Homo sapiens AMT Aminomethyltransferase, mitochondrial [P48728]

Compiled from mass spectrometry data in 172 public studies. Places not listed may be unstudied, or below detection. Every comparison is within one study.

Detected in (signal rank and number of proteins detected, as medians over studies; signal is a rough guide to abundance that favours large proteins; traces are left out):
  right atrium; rank 770 of 5200 (2 studies, 680 to 870)
  heart left ventricle; rank 910 of 5500 (3 studies, 870 to 1300)
  interventricular septum; rank 1100 of 5400 (1 study)
  hepatocytes; rank 920 of 3500 (7 studies, 590 to 1200)
  primary hepatocytes; rank 1100 of 4900 (3 studies, 900 to 1100)
  left atrium; rank 1200 of 5300 (1 study)
  left ventricle; rank 1300 of 5000 (5 studies, 780 to 3200)
  liver spheroids; rank 1100 of 3700 (2 studies, 980 to 1200)
  liver; rank 1300 of 4800 (17 studies, middle half 1000 to 1500)
  kidney cortex; rank 1300 of 4600 (2 studies, 1100 to 1600)
  Huh7 cells (Homo sapiens with MERS coronavirus); rank 1600 of 6900 (1 study)
  CD34+ hematopoietic stem/progenitor cells; rank 1600 of 7000 (1 study)
  kidney tubulointerstitium; rank 1700 of 6800 (1 study)
  jejunal enterocytes; rank 1600 of 6200 (1 study)
  induced hepatocytes; rank 1700 of 5900 (1 study)
  hepatocyte spheroids; rank 1300 of 3200 (3 studies, 910 to 1600)
  VL-17A cells; rank 1800 of 6100 (1 study)
  right atrial appendage; rank 1500 of 3900 (1 study)
  occipital artery; rank 1600 of 4200 (1 study)
  HepG2 cells; rank 2200 of 7200 (15 studies, middle half 1800 to 3100)
  left ventricle myocardium; rank 1400 of 2700 (2 studies, 1300 to 1400)
  right ventricle myocardium; rank 1300 of 2600 (1 study)
  cardiac microtissue; rank 1500 of 3300 (1 study)
  heart; rank 1800 of 4200 (3 studies, 860 to 2400)
  exocrine pancreas; rank 2100 of 5800 (2 studies, 1500 to 2700)
  intestinal organoid monolayers (Homo sapiens with microbial community); rank 2200 of 6300 (1 study)
  pancreas; rank 1400 of 2600 (3 studies)
  Huh7 cells (Homo sapiens with SARS coronavirus); rank 2300 of 6500 (1 study)
  stem cell-derived cardiomyocyte aggregates; rank 1800 of 4000 (1 study)
  iPSC-derived cardiomyocytes; rank 2300 of 6100 (4 studies, 1700 to 3600)
  H9 embryonic stem cells; rank 2100 of 4600 (1 study)
  kidney; rank 1800 of 3200 (7 studies, 870 to 1900)
  kidney tubules; rank 2200 of 5000 (1 study)
  temporal artery; rank 2100 of 4200 (1 study)
  cardiac organoids; rank 2300 of 5200 (2 studies, 1800 to 2800)
  embryoid bodies; rank 3100 of 9500 (1 study)
  C3A cells; rank 1900 of 3400 (1 study)
  adrenal gland; rank 2600 of 6300 (1 study)
  ovarian tumor; rank 3100 of 8900 (1 study)
  enteroids; rank 2600 of 6300 (1 study)
  jejunal mucosa; rank 2700 of 6400 (1 study)
  prefrontal cortex; rank 3100 of 8500 (1 study)
  Hep3B2.1-7 cells; rank 2700 of 6600 (1 study)
  liver metastasis; rank 2900 of 7000 (1 study)
  Huh7 cells (Homo sapiens with Severe acute respiratory syndrome coronavirus 2); rank 2600 of 5900 (2 studies, 1300 to 3900)
  frontal cortex; rank 2600 of 5500 (2 studies, 2300 to 2800)
  cerebellum; rank 2100 of 3500 (2 studies, 1800 to 2400)
  myocardium; rank 1900 of 2800 (1 study)
  pancreatic islets; rank 2400 of 4700 (3 studies, 1500 to 4500)
  iPSC-derived microglia; rank 3000 of 6700 (2 studies, 2900 to 3100)
  tumor; rank 2900 of 6200 (1 study)
  exocrine pancreas parenchyma; rank 2800 of 5900 (1 study)
  induced neurons; rank 3200 of 7600 (3 studies, 2900 to 5700)
  induced pluripotent stem cells; rank 3400 of 7900 (11 studies, middle half 3300 to 4300)
  iPSC-derived neurons; rank 3400 of 7500 (4 studies, 2600 to 4500)
  mobilized peripheral blood CD34+ cells; rank 3600 of 8300 (1 study)
  cerebral organoids; rank 3300 of 7200 (4 studies, 1700 to 3800)
  intestinal epithelial cell monolayers; rank 2900 of 5500 (1 study)
  metastatic pancreatic ductal adenocarcinoma tumor; rank 3300 of 7000 (1 study)
  embryonic stem cells; rank 3600 of 8100 (4 studies, 3100 to 5700)
  choroid plexus organoids; rank 3200 of 6300 (1 study)
  kidney organoids; rank 2700 of 4200 (1 study)
  anterior lens capsule; rank 3000 of 5500 (1 study)
  colon; rank 2700 of 4300 (2 studies, 2600 to 2900)
  articular chondrocytes; rank 3500 of 7200 (1 study)
  jejunal enteroids; rank 3500 of 6700 (1 study)
  iPSC-derived cardiac cells; rank 3600 of 6800 (1 study)
  iPSC-derived neuronal cells; rank 3900 of 7600 (1 study)
  colon goblet cells; rank 3700 of 6800 (1 study)
  iPSC-derived midbrain progenitor cells; rank 3700 of 6700 (1 study)
  Huh7 cells; rank 4100 of 7900 (6 studies, 1800 to 6000)
  colorectal tumor; rank 4700 of 10000 (1 study)
  foreskin fibroblasts; rank 4500 of 9000 (1 study)
  renal proximal tubular epithelial cells (Homo sapiens with BK polyomavirus); rank 4000 of 6400 (1 study)
  renal proximal tubular epithelial cells; rank 4000 of 6400 (1 study)
  iPSC-derived myoblasts; rank 3800 of 5700 (1 study)
  thoracic aorta; rank 4200 of 6800 (1 study)
  pancreatic neuroendocrine neoplasm; rank 4300 of 7000 (1 study)
  mesenchymal stem cells; rank 4600 of 7500 (1 study)
  TT cells; rank 4700 of 8100 (1 study)
  SH-SY5Y cells; rank 4700 of 7500 (7 studies, 3000 to 6000)
  SW620 cells; rank 4800 of 7200 (1 study)
  iPSC-derived neural cells; rank 5200 of 8300 (1 study)
  pancreatic tumor; rank 5000 of 7600 (1 study)
  Mast97 cells; rank 5900 of 8700 (1 study)
  lentoid bodies; rank 6000 of 8700 (1 study)
  trophectoderm-like cells; rank 6000 of 8600 (1 study)

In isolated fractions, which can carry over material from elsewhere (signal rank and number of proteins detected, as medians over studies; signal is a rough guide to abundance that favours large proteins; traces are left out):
  liver, low-speed pellet; rank 580 of 3600 (1 study)
  SH-SY5Y cells, mitochondria; rank 760 of 3000 (1 study)

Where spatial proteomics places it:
  plasma membrane (UniProt gives mitochondrion); iNeurons
  mitochondrion; iPSC-CMs

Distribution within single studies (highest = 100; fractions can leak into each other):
  hepatocytes 100, Kupffer cells 4
  embryoid bodies 100, embryonic stem cells 90, foreskin fibroblasts 52
  embryoid bodies 100, embryonic stem cells 81, foreskin fibroblasts 36
  induced pluripotent stem cells 100
  HuH-6 cells 100, HepG2 cells 82, Hep3B cells 41, Huh7 cells 35, down to HLF cells 1
  Huh-6 cells 100, HepG2 cells 82, Hep3B cells 41, Huh7 cells 35, down to PH5CM-LTb1 cells 1

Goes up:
  induced hepatocytes differentiated from human iPSCs in culture vs human induced pluripotent stem cells; induced hepatocytes vs iPSCs, both control: 3x (n=5)
  day-12 induced neurons derived from human H9 embryonic stem cells; ATG12 knockout vs wild type: 1.6x (n=3)
  human iPSC-derived cardiomyocytes; day 60 vs day 5 of maturation, wild type: 6.9x (n=3)
  human iPSC-derived cardiomyocytes; day 60 vs day 5 of maturation, cTnC D65A mutant: 4.3x (n=3)
  human Ff-I01 iPSCs differentiated into hepatocyte-like cells in 2D culture; day 13 of differentiation vs day 0 iPSCs: 1.5x (n=3)
  human Ff-I01 iPSCs differentiated into hepatocyte-like cells in 2D culture; day 17 of differentiation vs day 0 iPSCs: 2.8x (n=2)
  human Ff-I01 iPSCs differentiated into hepatocyte-like cells in 2D culture; day 21 of differentiation vs day 0 iPSCs: 2.9x (n=3)
  human SH-SY5Y neuroblastoma cells; retinoic acid in 10% FBS for 6 days vs undifferentiated: 3.2x (n=3)
  human SH-SY5Y neuroblastoma cells; retinoic acid then retinoic acid plus TPA in 10% FBS for 6 days vs undifferentiated: 2.7x (n=3)
  human SH-SY5Y neuroblastoma cells; retinoic acid in 3% FBS for 6 days vs undifferentiated: 3x (n=3)
  human SH-SY5Y neuroblastoma cells; retinoic acid then retinoic acid plus TPA in 3% FBS for 6 days vs undifferentiated: 2x (n=3)
  human SW620 colorectal adenocarcinoma cells vs human SW480 colorectal adenocarcinoma cells; SW620 vs SW480 cells: 1.4x (n=3)

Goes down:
  human C3A hepatocellular carcinoma cells; 3D culture vs 2D culture: 1.7x (n=3)
  engineered cardiac microtissues from human embryonic stem cell-derived cardiomyocytes and fibroblasts; hESC-macrophage engraftment vs no macrophages, day 3: 1.7x (n=7)
  10-week cortical organoids differentiated from human induced pluripotent stem cells vs human induced pluripotent stem cells (UCLiOO017-A-1 line); cortical organoids (IDMA medium) vs undifferentiated iPSCs: quantified only in iPSC (n=3)
  human HepG2 cells; JMJD5 (KDM8) knockout vs wild type: 1.7x (n=3)
  H9 human embryonic stem cells differentiating into induced neurons by NGN2 induction; day 1 vs day 0 of neuronal differentiation: 1.6x (n=2)
  H9 human embryonic stem cells differentiating into induced neurons by NGN2 induction; day 2 vs day 0 of neuronal differentiation: 1.6x (n=2)
  H9 human embryonic stem cells differentiating into induced neurons by NGN2 induction; day 4 vs day 0 of neuronal differentiation: 1.4x (n=2)
  H9 human embryonic stem cells differentiating into induced neurons by NGN2 induction; day 6 vs day 0 of neuronal differentiation: 1.7x (n=2); this study has 3 more such comparisons
  human induced pluripotent stem cells differentiated into keratinocytes in culture; passage 0 vs day 17 of differentiation: 2.4x (n=5)
  human Ff-I01 iPSCs differentiated into hepatocyte-like cells in 2D culture; day 4 of differentiation vs day 0 iPSCs: 1.9x (n=2)
  human Ff-I01 iPSCs differentiated into hepatocyte-like cells in 2D culture; day 7 of differentiation vs day 0 iPSCs: 1.4x (n=3)
  adjacent non-tumour kidney tissue from patients with chromophobe renal cell carcinoma; chromophobe renal cell carcinoma tumour vs adjacent healthy kidney tissue: 2.2x (n=10)
  liver tissue from patients with hepatocellular carcinoma; hepatocellular carcinoma tumor vs adjacent non-tumor tissue: 2.6x (n=124)
  formalin-fixed paraffin-embedded liver tissue from patients with hepatocellular carcinoma; lymphocyte-rich hepatocellular carcinoma vs adjacent normal tissue: 2.1x (n=13)
  immune cell-depleted cell pellets (tumor, hepatocyte and stromal cells) from liver tissue of patients with hepatocellular carcinoma; hepatocellular carcinoma tumor vs adjacent non-tumorous liver: 1.9x (n=29)
  RIPA-soluble protein fraction of human liver tissue; severe alcohol-related hepatitis vs healthy liver: 3.8x (n=11)
  RIPA-soluble protein fraction of human liver tissue; alcohol-related cirrhosis vs healthy liver: 2.4x (n=11)
  RIPA-insoluble protein fraction of human liver tissue; severe alcohol-related hepatitis vs healthy liver: 2x (n=11)
  early-stage non-small cell lung cancer tumours; squamous cell carcinoma vs adenocarcinoma: 1.4x (n=32)
  formalin-fixed paraffin-embedded pancreas tissue from people; acinar cell carcinoma vs normal: 2.6x (n=9)
  formalin-fixed paraffin-embedded pancreas tissue from people; pancreatoblastoma vs normal: 2.6x (n=9)
  formalin-fixed paraffin-embedded pancreas tissue from people; pancreatic ductal adenocarcinoma vs normal: 5.3x (n=9)
  human induced pluripotent stem cell-derived retinal pigment epithelium monolayers; 48 h after enzymatic dissociation vs undissociated monolayer: 1.5x (n=3)

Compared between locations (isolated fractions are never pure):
  Homo sapiens; foreskin fibroblasts vs H9 embryonic stem cells: 1.7x lower (n=3)
  Homo sapiens; foreskin fibroblasts vs HS980 embryonic stem cells: 2.3x lower (n=3)
  Homo sapiens; hepatic stellate cells vs hepatocytes: quantified only in Hepatocytes (n=3)
  Homo sapiens; HepG2 cells vs PH5CH hepatocytes: quantified only in HepG2 (n=3)
  Homo sapiens; HUVECs vs iPSCs: quantified only in iPSC (n=3)
  Homo sapiens; liver sinusoidal endothelial cells vs hepatocytes: quantified only in Hepatocytes (n=3)
  Homo sapiens; ductal organoids vs exocrine tissue: 3.6x lower (n=2)
  Homo sapiens; islets vs exocrine tissue, non-pregnant: 2.1x lower (n=6)